== SQDG 16:0_18:3 ==

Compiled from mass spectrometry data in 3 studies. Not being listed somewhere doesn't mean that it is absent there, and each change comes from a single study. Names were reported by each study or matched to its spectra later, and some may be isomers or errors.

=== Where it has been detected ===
- aerial parts (Arabidopsis thaliana) — 1 study
- shoot (Arabidopsis thaliana) — 1 study
- fruit (Fragaria x ananassa) — 1 study
- stool (Homo sapiens) — 1 study
- leaf (Lactuca sativa) — 1 study
- leaf (Ocimum basilicum) — 1 study
- aerial parts (Oryza sativa) — 1 study
- aerial parts (Solanum melongena) — 1 study